== Mus musculus Suz12, Polycomb protein Suz12 ==

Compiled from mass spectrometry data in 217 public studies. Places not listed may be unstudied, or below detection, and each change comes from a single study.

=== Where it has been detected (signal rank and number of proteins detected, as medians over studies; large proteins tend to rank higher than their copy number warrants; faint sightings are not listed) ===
  ML-1 cells; #1000 of 7000 (1 study)
  blastocyst; #880 of 4400 (3 studies, 710 to 1500)
  Hepa 1-6 cells; #1200 of 7800 (1 study)
  Th17 cells; #1200 of 6000 (1 study)
  gastruloids; #1100 of 5000 (1 study)
  pluripotent stem cells; #1400 of 7000 (1 study)
  T cells; #1300 of 6800 (2 studies, 820 to 1900)
  lymph node T cells; #1400 of 7000 (1 study)
  spermatocytes; #1400 of 7000 (1 study)
  blood progenitor cells; #1500 of 8300 (1 study)
  spermatogonia; #1300 of 5900 (2 studies, 920 to 1800)
  fetal liver HSPCs; #1100 of 3800 (1 study)
  CGR8 cells; #1500 of 6000 (1 study)
  MIN6 cells; #1700 of 8300 (1 study)
  embryonic stem cells; #1400 of 4900 (25 studies, middle half 1000 to 1700)
  induced regulatory T cells; #1200 of 3800 (1 study)
  IMG microglial cells; #1800 of 7700 (2 studies, 170 to 3500)
  activated splenocytes; #1500 of 5000 (1 study)
  MutuDC cells; #1700 of 6400 (1 study)
  J774A.1 cells; #1700 of 5900 (1 study)
  bone marrow pro/pre-B cells; #1400 of 4200 (1 study)
  retinal progenitor cells; #1600 of 4700 (1 study)
  CD8+ T cells; #1900 of 6700 (12 studies, middle half 1400 to 2600)
  Th2 cells; #2000 of 7200 (2 studies, 1900 to 2000)
  pre-B cells; #1300 of 3100 (1 study)
  embryo head; #2100 of 7400 (1 study)
  Ba/F3 cells; #1700 of 4900 (3 studies, 1600 to 2000)
  lung adenocarcinoma cells; #1800 of 5500 (1 study)
  anterior presomitic mesoderm; #2100 of 7500 (1 study)
  posterior presomitic mesoderm; #2100 of 7400 (1 study)
  CD4+ T cells; #2100 of 7100 (7 studies, 1600 to 2900)
  pancreatic epithelial cells; #1900 of 5400 (1 study)
  B cells; #2100 of 6800 (2 studies, 1500 to 2800)
  cytotoxic T cells; #2100 of 6600 (5 studies, 1700 to 2300)
  activated B cells; #2300 of 7800 (2 studies, 1800 to 2800)
  somites; #2300 of 7500 (1 study)
  LSK hematopoietic stem and progenitor cells; #1000 of 1500 (1 study)
  lineage-negative bone marrow cells; #1700 of 4000 (1 study)
  E0771 cells; #2100 of 6000 (1 study)
  bone marrow inflammatory monocytes; #2300 of 6700 (1 study)
  neural stem cells; #2200 of 6200 (2 studies, 2200 to 2300)
  AML cells; #2100 of 5600 (1 study)
  thymus; #2500 of 7900 (2 studies, 2300 to 2700)
  T-cell blasts; #1800 of 4100 (1 study)
  spleen B cells; #2200 of 5900 (2 studies, 2100 to 2300)
  MH22a cells; #2300 of 6300 (1 study)
  preMegE bone marrow progenitors; #1900 of 4200 (1 study)
  preCFU-E bone marrow progenitors; #2000 of 4400 (1 study)
  neuroblastoma tumor; #2800 of 8200 (2 studies, 2300 to 3200)
  BMA3.1A7 cells; #2400 of 5500 (1 study)
  muscle satellite cells; #1700 of 2700 (1 study)
  BV-2 cells; #2600 of 6200 (3 studies, 2000 to 4600)
  AML12 cells; #2500 of 5600 (2 studies, 2200 to 2700)
  mIMCD-3 cells; #2400 of 5100 (2 studies, 1200 to 3600)
  naive CD8+ T cells; #2300 of 4700 (2 studies, 1400 to 3100)
  neocortex; #2400 of 5100 (1 study)
  B16-F10 cells; #2900 of 7400 (1 study)
  Hoxb8 progenitor cells; #2300 of 4800 (1 study)
  marginal zone B cells; #2500 of 4900 (1 study)
  splenic marginal zone B cells; #2500 of 4900 (1 study)
  KP-1 cells; #2100 of 3600 (1 study)
  natural killer cells; #2400 of 4600 (1 study)
  spinal cord neural stem cells; #2600 of 5400 (1 study)
  late 2-cell embryo; #2600 of 5200 (2 studies, 1900 to 3300)
  N9 microglia; #2900 of 6300 (1 study)
  Pfa1 cells; #2300 of 4100 (1 study)
  head; #2800 of 5800 (1 study)
  hematopoietic progenitor cells; #3000 of 6600 (1 study)
  MEF cells; #2600 of 5100 (1 study)
  primary myoblasts; #2600 of 5000 (2 studies, 2500 to 2800)
  Neuro-2a cells; #3200 of 7200 (2 studies, 3000 to 3300)
  immortalized bone marrow-derived macrophages; #2800 of 5700 (2 studies, 2300 to 3400)
  bone marrow monocytes; #2400 of 4100 (1 study)
  bone marrow neutrophils; #2200 of 3400 (1 study)
  bone marrow-derived macrophages; #3300 of 7100 (4 studies, 2900 to 4100)
  kidney medullary cells; #2500 of 4200 (1 study)
  embryo; #3000 of 5700 (1 study)
  GT1-7 cells; #2600 of 4200 (1 study)
  hepatoma cells; #3700 of 8600 (1 study)
  round spermatids; #3400 of 7000 (1 study)
  NIH-3T3 cells; #3300 of 6800 (3 studies, 2400 to 3800)
  intestinal organoids; #3000 of 5300 (2 studies, 2500 to 3500)
  B16 cells; #3100 of 5600 (1 study)
  LM3 cells; #3100 of 5800 (1 study)
  embryonic fibroblasts; #3300 of 6500 (15 studies, middle half 2100 to 3600)
  naive CD4+ T cells; #2600 of 3800 (3 studies, 2100 to 2800)
  lung tumor; #2800 of 4400 (1 study)
  intestinal crypts; #2700 of 4100 (1 study)
  colon epithelial cells; #3300 of 6200 (2 studies, 2900 to 3700)
  muscle stem cells; #3500 of 6900 (1 study)
  CLU177 cells; #2700 of 4100 (1 study)
  RAW264.7 cells; #3100 of 5300 (3 studies, 2300 to 3500)
  LLC cells; #3200 of 5500 (1 study)
  microglia; #3600 of 7000 (5 studies, 2700 to 5100)
  C2C12 cells; #3700 of 7200 (1 study)
  activated CD4+ T cells; #3000 of 4600 (2 studies, 2900 to 3000)
  spinal cord macrophages; #4000 of 8400 (1 study)
  small cell lung cancer cells; #3300 of 5700 (1 study)
  spleen; #4000 of 8200 (6 studies, 2200 to 5500)
  NSC-34 cells; #3500 of 6300 (1 study)
  immortalized macrophages; #3100 of 4900 (1 study)
  fibroblasts; #3600 of 6400 (2 studies, 2600 to 4700)
  pancreatic cancer cells; #3900 of 7100 (1 study)
  cortical neurons; #4000 of 7000 (2 studies, 2700 to 5400)
  γδT17 cells; #3800 of 6100 (1 study)
  cardiac outflow tract; #3900 of 6200 (1 study)
  bEnd.3 cells; #3700 of 5600 (1 study)
  testis; #4300 of 7200 (1 study)
  blood myeloid cells; #4000 of 6000 (1 study)
  tenocytes; #4200 of 6200 (1 study)
  spinal cord stem cell cultures; #4800 of 7700 (1 study)
  intestinal epithelial cells; #4700 of 7300 (1 study)
  splenic red pulp macrophages; #4500 of 6400 (1 study)
  glomeruli; #5600 of 9700 (1 study)
  kidney glomerulus; #5600 of 8800 (1 study)
  primary neurons; #5700 of 9200 (1 study)
  colon; #6400 of 9400 (2 studies, 5800 to 7000)

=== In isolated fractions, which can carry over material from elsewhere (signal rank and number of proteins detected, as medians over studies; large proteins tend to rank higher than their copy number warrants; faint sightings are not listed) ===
  embryonic stem cells, nuclear extract; #350 of 3200 (2 studies, 340 to 360)
  embryonic stem cells, nucleus; #450 of 4200 (3 studies, 440 to 1100)
  pluripotent stem cells, chromatin; #590 of 5600 (1 study)
  bone marrow, membranes; #790 of 8900 (1 study)
  embryonic stem cells, mitotic chromosomes; #480 of 3100 (1 study)
  embryonic stem cells, chromatin; #510 of 3400 (6 studies, 410 to 550)
  early differentiated embryonic stem cells, chromatin; #570 of 4200 (1 study)
  embryonic fibroblasts, chromatin gradient fraction 2; #400 of 1900 (1 study)
  C2C12 cells, nucleus; #790 of 5800 (1 study)
  leptotene/zygotene spermatocytes, chromatin; #440 of 1700 (1 study)
  brain endothelial cells, extracellular vesicles; #1100 of 4900 (1 study)
  stem cells, chromatin; #1100 of 4600 (1 study)
  epiblast stem cells, chromatin; #1100 of 4000 (1 study)

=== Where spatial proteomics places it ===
  nucleus, including nuclear pore complex; cortical neurons
  nucleus; liver
  nuclear chromatin; E14TG2a cells
  chromatin; E14TG2a cells

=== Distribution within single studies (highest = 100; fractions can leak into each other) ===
  blastocyst 100, morula 54, 8-cell embryo 47, late 2-cell embryo 28, down to MII oocytes 14
  microglia 100, BV-2 cells 33, cultured microglia 10
  fractions of neural stem cells: nucleus 100, whole 22, cytosol 12

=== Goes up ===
  8-cell embryo vs 4-cell embryo, in mouse oocytes and preimplantation embryos: 1.7x (n=3)
  LPS + IL-4 stimulation vs naive, in primary B cells from mouse lymph nodes, activated in culture: 1.6x (n=3)
  anti-CD40 + IL-4 (40 h) vs naive, in B cells purified from lymph nodes of adult C57BL/6 mice: 1.9x (n=3)
  anti-IgM (40 h) vs naive, in B cells purified from lymph nodes of adult C57BL/6 mice: 2.1x (n=3)
  anti-IgM + anti-CD40 (40 h) vs naive, in B cells purified from lymph nodes of adult C57BL/6 mice: 2.4x (n=3)
  anti-IgM + anti-CD40 + IL-4 (40 h) vs naive, in B cells purified from lymph nodes of adult C57BL/6 mice: 2.1x (n=3)
  anti-IgM + IL-4 (40 h) vs naive, in B cells purified from lymph nodes of adult C57BL/6 mice: 1.8x (n=3)
  blastocyst vs full-grown oocyte, in blastocysts from C57BL/6J female x PWK/PhJ male mice, cultured in vitro from 8-cell embryos vs full-grown oocytes of C57BL/6J female mice: quantified only in Blastocyst (n=2)
  CD3/CD28 stimulation for 48 h vs not stimulated, Foxk1 knockout, in CD8+ T cells from wild-type mice: 2.1x (n=4)
  CRM12 C. rodentium-attached cells (6 dpi) vs uninfected, in EpCAM+ colonic epithelial cells sorted from distal colon of C57BL/6 mice: 1.3x (n=3)
  CYLD-deficient vs wild-type, day 4 of reprogramming, in mouse embryonic fibroblasts and early iPSC colonies during reprogramming with Yamanaka factors: 1.9x (n=3)
  untreated culture for 12 h vs 0 h, in cultured early preimplantation embryos of mice: 7.9x (n=2)
  2i + LIF medium vs serum + LIF medium, in chromatin purified by SPACE from 46C mouse embryonic stem cells: 2.2x (n=2)
  LPS (24 h) vs untreated, in MARCKS knockout cells, in immortalized mouse macrophages with CRISPR MARCKS knockout: 1.7x (n=3)
  late 1-cell embryo vs MII oocyte, in mouse oocytes and preimplantation embryos: 1.5x (n=3)
  osmotic stress (sucrose 450 mosm/L, 24 h) vs control medium, both mock transfected, in mouse embryonic fibroblast (MEF) cells: 1.6x (n=5)
  24 h activation with anti-CD3/CD28 vs resting, young mice, in naive CD4+ T cells purified from spleens of mice: 1.6x (n=3)
  round spermatids vs late diplotene spermatocytes, in sorted male germ cells from mouse testis: 1.6x (n=3)

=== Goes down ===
  Eif4a1 knockout vs wild type, in splenic B cells from Cd23-cre mice activated for 24 h on CD40L-expressing feeder cells with IL-4: 1.7x (n=3)
  quizartinib (24 h) vs untreated, in mouse Ba/F3 cells expressing FLT3-ITD with the insertion in the juxtamembrane domain: 1.7x (n=4)
  quizartinib (24 h) vs untreated, in mouse Ba/F3 cells expressing FLT3-ITD with the insertion in the tyrosine kinase domain: 1.6x (n=4)
  midostaurin (100 nM, 24 h) vs untreated, in subcellular fractions of mouse Ba/F3 cells expressing FLT3-ITD in the juxtamembrane domain: 1.9x (n=3)
  Compound 27 Elovl1 inhibitor (7 days) vs vehicle, in membrane fraction of bone marrow cells from INR leukemic mice co-cultured with bone marrow endothelial cells: 1.6x (n=3)
  4 weeks vs 1 week of age, in brain of C57BL/6J mice: 2.3x (n=9)
  C. rodentium-attached vs non-attached cells, wild-type infection at 6 dpi, in EpCAM+ colonic epithelial cells sorted from distal colon of C57BL/6 mice: 1.4x (n=3)
  cycloheximide (12 h) vs untreated (12 h), in cultured early preimplantation embryos of mice: 8x (n=2)
  72 h of epiblast-like cell induction vs untreated, in mouse embryonic stem cells (E14TG2a) differentiated towards epiblast-like cells: 2x (n=4)
  serum/LIF steady state vs 2iL ground state, in mouse E14Tg2a embryonic stem cells: 2.1x (n=3)
  epiblast-like stem cells (72 h) vs 2iL ground state, in mouse E14Tg2a embryonic stem cells: 1.5x (n=3)
  epiblast-like cells (48 h differentiation) vs naive embryonic stem cells, both wild type, in epiblast-like cells differentiated for 48 h from mouse J1 embryonic stem cells vs naive mouse J1 embryonic stem cells cultured in 2i/LIF: 1.5x (n=3)
  Ctu1 knockout vs control, both with 50 nM rapamycin, in mouse EPP2 pancreatic cancer cells with doxycycline-induced Cas9: 1.6x (n=5)
  Elp3 knockout vs control, both with 50 nM rapamycin, in mouse EPP2 pancreatic cancer cells with doxycycline-induced Cas9: 1.6x (n=5)
  50 nM rapamycin (40 h) vs DMSO in Ctu1 knockout cells, in mouse EPP2 pancreatic cancer cells with doxycycline-induced Cas9: 1.7x (n=5)
  50 nM rapamycin (40 h) vs DMSO in Elp3 knockout cells, in mouse EPP2 pancreatic cancer cells with doxycycline-induced Cas9: 1.5x (n=5)
  48 h vs 0 h, in mouse embryonic stem cell-derived gastruloids: 1.5x (n=3)
  72 h vs 0 h, in mouse embryonic stem cell-derived gastruloids: 1.8x (n=3)
  96 h vs 0 h, in mouse embryonic stem cell-derived gastruloids: 1.8x (n=3)
  120 h vs 0 h, in mouse embryonic stem cell-derived gastruloids: 1.7x (n=3)
  day 4 neutrophils vs day 0 progenitors, control cells, in neutrophils differentiated from mouse Hoxb8 cells for 4 days vs mouse Hoxb8 cell-derived progenitors, before differentiation: 2.1x (n=3)
  differentiated enterocyte-like state (Wnt inhibition with IWP-2) vs crypt-like state (Wnt stimulation with CHIR99021), in mini-gut organoids grown from mouse Lgr5+ intestinal stem cells in Matrigel: 5.2x (n=3)
  differentiated (Wnt inhibition, IWP-2) vs crypt-like (Wnt stimulation, CHIR99021), in mini-gut organoids grown in Matrigel from mouse Lgr5+ intestinal stem cells: 5.2x (n=3)
  4 weeks vs 1 week of age, in kidney of C57BL/6J mice: 1.5x (n=10)
  4 weeks vs 1 week of age, in liver of C57BL/6J mice: 2.5x (n=10)
  IL-4 vs untreated, in cultured primary mouse mast cells: 1.9x (n=4)
  IL-4 and IL-33 vs untreated, in cultured primary mouse mast cells: 1.5x (n=4)
  ERK inhibitor (24 h) vs DMSO, in primary myoblasts isolated from mouse gastrocnemius muscle and expanded in culture: 3.1x (n=3)
  early diplotene vs late pachytene spermatocytes, in sorted male germ cells from mouse testis: 1.7x (n=3)
  cold (5 °C) vs thermoneutral (30 °C), 3 weeks, in subcutaneous white adipose tissue of male C57BL/6J mice: 2.3x (n=5)

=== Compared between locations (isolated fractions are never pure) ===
  CD11b-high vs CD11b-low precursors, both from control mice, in Mus musculus bone marrow monocytes: 1.6x lower (n=4)
  BFP-positive vs reporter-negative cells, in FACS-sorted cells from mouse embryonic stem cell-derived gastruloids: 1.9x higher (n=3)
  nucleus vs whole cell input, in mouse neural stem cells: 4.6x higher (n=4)
  nucleus vs cytosol, in mouse neural stem cells: 8.6x higher (n=4)
  pDC vs cDC2, in Mus musculus: 2.2x lower (n=4)

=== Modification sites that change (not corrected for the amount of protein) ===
  S541 phosphorylation (Q80U70): TNF vs untreated, both unstimulated, in mouse 3T3-L1 adipocytes differentiated in culture: 11x higher (n=4)
  S543 phosphorylation (Q80U70): 72 h of epiblast-like cell induction vs untreated, in mouse embryonic stem cells (E14TG2a) differentiated towards epiblast-like cells: 3.4x lower (n=4)
  S548 phosphorylation (Q80U70): 72 h of epiblast-like cell induction vs untreated, in mouse embryonic stem cells (E14TG2a) differentiated towards epiblast-like cells: 3x lower (n=4)
  S585 phosphorylation (Q80U70): insulin (100 nM, 10 min) vs no insulin, in MPQ-treated cells, in mouse 3T3-L1 adipocytes differentiated in culture: 1.6x lower (n=4)
  S585 phosphorylation (Q80U70): 32 °C vs 37 °C, both in 350 mOsm/l medium, in quiescent primary lung fibroblasts from mice, grown to confluence in culture: 1.3x lower (n=2)